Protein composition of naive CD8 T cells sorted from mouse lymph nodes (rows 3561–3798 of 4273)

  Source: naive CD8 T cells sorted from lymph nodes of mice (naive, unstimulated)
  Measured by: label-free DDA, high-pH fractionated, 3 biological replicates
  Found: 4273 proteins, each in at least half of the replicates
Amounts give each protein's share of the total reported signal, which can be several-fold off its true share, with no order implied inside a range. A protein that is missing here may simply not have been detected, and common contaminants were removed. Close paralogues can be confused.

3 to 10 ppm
  ATP-binding cassette sub-family C member 4 (Abcc4)
  ATP-binding cassette sub-family G member 3 (Abcg3)
  Protein ABHD15 (Abhd15)
  Actin-related protein 5 (Actr5)
  Adenylate cyclase type 7 (Adcy7)
  Mitochondrial inner membrane m-AAA protease component AFG3L1 (Afg3l1)
  Axin interactor, dorsalization-associated protein (Aida)
  A-kinase anchor protein 9 (Akap9)
  Dol-P-Glc:Glc(2)Man(9)GlcNAc(2)-PP-Dol alpha-1,2-glucosyltransferase (Alg10b)
  Ankyrin repeat and LEM domain-containing protein 2 (Ankle2)
  Methylthioribulose-1-phosphate dehydratase (Apip)
  Armadillo-like helical domain-containing protein 3 (Armh3)
  Aryl hydrocarbon receptor nuclear translocator (Arnt)
  Activating signal cointegrator 1 complex subunit 1 (Ascc1)
  Ataxin-2 (Atxn2)
  Cell death regulator Aven (Aven)
  BCAS3 microtubule associated cell migration factor (Bcas3)
  Apoptosis regulator Bcl-2 (Bcl2)
  BET1-like protein (Bet1l)
  Integrator complex assembly factor BRAT1 (Brat1)
  Breast cancer metastasis-suppressor 1 homolog (Brms1)
  C2 domain-containing protein 5 (C2cd5)
  Caspase activity and apoptosis inhibitor 1 (Caap1)
  Probable cysteine--tRNA ligase, mitochondrial (Cars2)
  Caspase-2 (Casp2)
  Chromobox protein homolog 8 (Cbx8)
  Cyclin-H (Ccnh)
  T-lymphocyte activation antigen CD86 (Cd86)
  CDC42 small effector protein 2 (Cdc42se2)
  Cyclin-dependent kinase 19 (Cdk19)
  Threonylcarbamoyladenosine tRNA methylthiotransferase (Cdkal1)
  Chromodomain Y-like protein (Cdyl)
  Cyclic GMP-AMP synthase (Cgas)
  Choline/ethanolamine kinase (Chkb)
  Charged multivesicular body protein 2a (Chmp2a)
  Cytosolic iron-sulfur assembly component 3 (Ciao3)
  Corepressor interacting with RBPJ 1 (Cir1)
  Mitochondrial disaggregase (Clpb)
  CCR4-NOT transcription complex subunit 11 (Cnot11)
  CCR4-NOT transcription complex subunit 8 (Cnot8)
  Conserved oligomeric Golgi complex subunit 2 (Cog2)
  COMM domain-containing protein 2 (Commd2)
  Catechol O-methyltransferase (Comt)
  Ubiquinone biosynthesis monooxygenase COQ6, mitochondrial (Coq6)
  Ubiquinone biosynthesis protein COQ9, mitochondrial (Coq9)
  Carboxypeptidase M (Cpm)
  Casein kinase I isoform gamma-1 (Csnk1g1)
  Carboxy-terminal domain RNA polymerase II polypeptide A small phosphatase 1 (Ctdsp1)
  Death-associated protein-like 1 (Dapl1)
  DDB1- and CUL4-associated factor 11 (Dcaf11)
  Deoxycytidine kinase (Dck)
  Triacylglycerol hydrolase DDHD2 (Ddhd2)
  Probable ATP-dependent RNA helicase DDX20 (Ddx20)
  DENN domain-containing protein 1B (Dennd1b)
  DENN domain-containing protein 1C (Dennd1c)
  Deoxyribose-phosphate aldolase (Dera)
  Probable ATP-dependent RNA helicase DHX35 (Dhx35)
  Diablo IAP-binding mitochondrial protein (Diablo)
  Endoribonuclease Dicer (Dicer1)
  Disks large homolog 1 (Dlg1)
  Disks large homolog 3 (Dlg3)
  2-(3-amino-3-carboxypropyl)histidine synthase subunit 2 (Dph2)
  Eukaryotic translation initiation factor 2 subunit 3, Y-linked (Eif2s3y)
  Exocyst complex component 5 (Exoc5)
  Protein FAM234A (Fam234a)
  Protein FAM78A (Fam78a)
  Family with sequence similarity 98, member C (Fam98c)
  F-BAR domain only protein 1 (Fcho1)
  Bis(5'-adenosyl)-triphosphatase (Fhit)
  Polyphosphoinositide phosphatase (Fig4)
  Peptidyl-prolyl cis-trans isomerase FKBP2 (Fkbp2)
  FUN14 domain-containing protein 1 (Fundc1)
  RNA-binding protein FXR2 (Fxr2)
  Golgi to ER traffic protein 4 homolog (Get4)
  Guanine nucleotide-binding protein-like 3-like protein (Gnl3l)
  Dihydroxyacetone phosphate acyltransferase (Gnpat)
  Golgi SNAP receptor complex member 1 (Gosr1)
  Vasculin (Gpbp1)
  Glutamate receptor ionotropic, delta-2 (Grid2)
  General transcription factor IIH subunit 2 (Gtf2h2)
  GDH/6PGL endoplasmic bifunctional protein (H6pd)
  3-hydroxyanthranilate 3,4-dioxygenase (Haao)
  HEAT repeat-containing protein 6 (Heatr6)
  Hdc homolog, cell cycle regulator (Heca)
  IgE-binding protein (Iap)
  Interferon-induced protein with tetratricopeptide repeats 3 (Ifit3)
  Interferon-inducible GTPase 1 (Iigp1)
  Interleukin-6 receptor subunit beta (Il6st)
  Interferon regulatory factor 2 (Irf2)
  KAT8 regulatory NSL complex subunit 1 (Kansl1)
  Lysine-specific demethylase 5A (Kdm5a)
  Kinesin-like protein KIF1B (Kif1b)
  Dolichyl-diphosphooligosaccharide--protein glycosyltransferase subunit KCP2 (Krtcap2)
  Lethal(3)malignant brain tumor-like protein 3 (L3mbtl3)
  Probable leucine--tRNA ligase, mitochondrial (Lars2)
  Leukocyte receptor cluster member 1 homolog (Leng1)
  Lipoyl synthase, mitochondrial (Lias)
  Lipase maturation factor 1 (Lmf1)
  Ligand-dependent nuclear receptor-interacting factor 1 (Lrif1)
  Leucine-rich repeat flightless-interacting protein 2 (Lrrfip2)
  Protein LTV1 homolog (Ltv1)
  Lysosomal-trafficking regulator (Lyst)
  MAU2 chromatid cohesion factor homolog (Mau2)
  Mediator of RNA polymerase II transcription subunit 16 (Med16)
  Mediator of RNA polymerase II transcription subunit 24 (Med24)
  Mediator of RNA polymerase II transcription subunit 25 (Med25)
  Mediator of RNA polymerase II transcription subunit 27 (Med27)
  MIT domain-containing protein 1 (Mitd1)
  Proliferation marker protein Ki-67 (Mki67)
  Muskelin (Mkln1)
  E3 ubiquitin-protein ligase makorin-2 (Mkrn2)
  Mannose-6-phosphate isomerase (Mpi)
  Large ribosomal subunit protein mL44 (Mrpl44)
  Small ribosomal subunit protein mS25 (Mrps25)
  Mitochondrial carrier homolog 1 (Mtch1)
  Mitochondrial fission regulator 1-like (Mtfr1l)
  Translation initiation factor IF-3, mitochondrial (Mtif3)
  N-alpha-acetyltransferase 16, NatA auxiliary subunit (Naa16)
  Nucleus accumbens-associated protein 1 (Nacc1)
  N-acylneuraminate-9-phosphatase (Nanp)
  NAD(P)H-hydrate epimerase (Naxe)
  Neuroblastoma amplified sequence (Nbas)
  Cytoplasmic protein NCK2 (Nck2)
  E3 ubiquitin-protein ligase NEDD4 (Nedd4)
  E3 ubiquitin-protein ligase NEDD4-like (Nedd4l)
  Nuclear envelope integral membrane protein 2 (Nemp2)
  Nucleoside diphosphate kinase, mitochondrial (Nme4)
  Nitric oxide-associated protein 1 (Noa1)
  Iron-sulfur cluster transfer protein NUBPL (Nubpl)
  Tudor-interacting repair regulator protein (Nudt16l1)
  N-glycosylase/DNA lyase (Ogg1)
  Deubiquitinase OTUD6B (Otud6b)
  Protein PALS2 (Pals2)
  Peroxisomal N(1)-acetyl-spermine/spermidine oxidase (Paox)
  Poly(A) polymerase gamma (Papolg)
  Poly(ADP-ribose) glycohydrolase (Parg)
  Peroxisomal membrane protein PEX16 (Pex16)
  PMS1 homolog 1, mismatch repair system component (Pms1)
  DNA polymerase alpha catalytic subunit (Pola1)
  DNA polymerase alpha subunit B (Pola2)
  DNA polymerase epsilon subunit 3 (Pole3)
  DNA-directed RNA polymerase III subunit RPC6 (Polr3f)
  Protein phosphatase 1 regulatory subunit 12C (Ppp1r12c)
  PR domain zinc finger protein 10 (Prdm10)
  Exopolyphosphatase PRUNE1 (Prune1)
  Prostaglandin E synthase 2 (Ptges2)
  PWWP domain-containing DNA repair factor 3A (Pwwp3a)
  UPF0711 protein C18orf21 homolog (Q5XFZ0)
  Ras-related protein Rab-37 (Rab37)
  Ras-related protein Rab-6B (Rab6b)
  Cell cycle checkpoint protein RAD1 (Rad1)
  RalA-binding protein 1 (Ralbp1)
  CRK SH3-binding GNRP (Rapgef1)
  Ras association domain-containing protein 1 (Rassf1)
  Ribokinase (Rbks)
  Retinoblastoma-like protein 2 (Rbl2)
  RCC1-like G exchanging factor-like protein (Rcc1l)
  Replication factor C subunit 2 (Rfc2)
  Regulator of G-protein signaling 19 (Rgs19)
  Ribonuclease H2 subunit C (Rnaseh2c)
  GTP-binding protein RAD (Rrad)
  RUN and FYVE domain-containing protein 1 (Rufy1)
  Runt-related transcription factor 1 (Runx1)
  RWD domain-containing protein 1 (Rwdd1)
  RING1 and YY1-binding protein (Rybp)
  Sterile alpha motif domain-containing protein 9-like (Samd9l)
  Lysosome membrane protein 2 (Scarb2)
  Protein SCO2 homolog, mitochondrial (Sco2)
  Protein scribble homolog (Scrib)
  Serine protease inhibitor A3K (Serpina3k)
  Histone-lysine N-methyltransferase SETD1B (Setd1b)
  Sideroflexin-2 (Sfxn2)
  Shiftless antiviral inhibitor of ribosomal frameshifting protein homolog (Shfl)
  Leucine-rich repeat protein SHOC-2 (Shoc2)
  Sedoheptulokinase (Shpk)
  SID1 transmembrane family member 2 (Sidt2)
  Mitochondrial nicotinamide adenine dinucleotide transporter SLC25A51 (Slc25a51)
  Long-chain fatty acid transport protein 4 (Slc27a4)
  Solute carrier family 2, facilitated glucose transporter member 3 (Slc2a3)
  Probable RNA polymerase II nuclear localization protein SLC7A6OS (Slc7a6os)
  Nonsense-mediated mRNA decay factor SMG7 (Smg7)
  Synaptosomal-associated protein 29 (Snap29)
  Spermatogenesis-associated protein 13 (Spata13)
  Sphingosine kinase 2 (Sphk2)
  Syntaxin-7 (Stx7)
  SUN domain-containing protein 1 (Sun1)
  Synaptophysin-like protein 1 (Sypl1)
  Transcriptional adapter 1 (Tada1)
  TATA-box binding protein associated factor 4 (Taf4)
  Transcription initiation factor TFIID subunit 6 (Taf6)
  TAF6-like RNA polymerase II p300/CBP-associated factor-associated factor 65 kDa subunit 6L (Taf6l)
  TBC1 domain family member 8B (Tbc1d8b)
  Tudor domain-containing protein 3 (Tdrd3)
  Telomeric repeat-binding factor 1 (Terf1)
  Transcription factor Dp-1 (Tfdp1)
  Transmembrane 9 superfamily member 1 (Tm9sf1)
  Transmembrane emp24 domain-containing protein 4 (Tmed4)
  Mechanosensitive cation channel TMEM63A (Tmem63a)
  Trimethyllysine dioxygenase, mitochondrial (Tmlhe)
  TNFAIP3-interacting protein 1 (Tnip1)
  Mitochondrial import receptor subunit TOM40B (Tomm40l)
  TNF receptor-associated factor 3 (Traf3)
  Trafficking protein particle complex subunit 10 (Trappc10)
  Trafficking protein particle complex subunit 12 (Trappc12)
  tRNA methyltransferase 10 homolog A (Trmt10a)
  Hamartin (Tsc1)
  TSC22 domain family protein 4 (Tsc22d4)
  Tetraspanin-14 (Tspan14)
  Tetratricopeptide repeat protein 27 (Ttc27)
  Gamma-tubulin complex component 4 (Tubgcp4)
  Tyrosine-protein kinase TXK (Txk)
  Gamma-taxilin (Txlng)
  S-adenosyl-L-methionine-dependent tRNA 4-demethylwyosine synthase TYW1 (Tyw1)
  UDP-N-acetylhexosamine pyrophosphorylase-like protein 1 (Uap1l1)
  Ubiquitin-associated protein 2 (Ubap2)
  Ubiquitin-conjugating enzyme E2 B (Ube2b)
  Unconventional prefoldin RPB5 interactor (Uri1)
  Uroporphyrinogen-III synthase (Uros)
  Ubiquitin carboxyl-terminal hydrolase 28 (Usp28)
  Ubiquitin carboxyl-terminal hydrolase 36 (Usp36)
  Synaptic vesicle membrane protein VAT-1 homolog (Vat1)
  Vacuole membrane protein 1 (Vmp1)
  Vacuolar protein sorting-associated protein 33A (Vps33a)
  Serine/threonine-protein kinase VRK2 (Vrk2)
  WD repeat-containing protein 11 (Wdr11)
  WD repeat-containing protein 7 (Wdr7)
  WD repeat domain-containing protein 83 (Wdr83)
  WD repeat-containing protein 91 (Wdr91)
  DNA repair protein complementing XP-A cells homolog (Xpa)
  Exportin-4 (Xpo4)
  Exportin-T (Xpot)
  Protein YIF1A (Yif1a)
  Zinc finger and BTB domain-containing protein 14 (Zbtb14)
  AN1-type zinc finger protein 1 (Zfand1)
  Zinc finger protein 62 (Zfp62)
  Zinc finger protein 131 (Znf131)
  Zinc finger protein 24 (Znf24)
  Zinc finger protein 281 (Znf281)